**SERPIN domain-containing protein (SERPINA3), Cavia porcellus**

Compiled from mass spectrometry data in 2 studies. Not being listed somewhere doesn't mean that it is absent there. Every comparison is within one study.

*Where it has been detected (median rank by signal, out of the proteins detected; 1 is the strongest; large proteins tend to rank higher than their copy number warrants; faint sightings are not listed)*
• choroid: #160 of 6700 (1 study)
• sclera: #300 of 6100 (1 study)
• cochlea: #230 of 1300 (1 study)
• retina: #3200 of 6600 (1 study)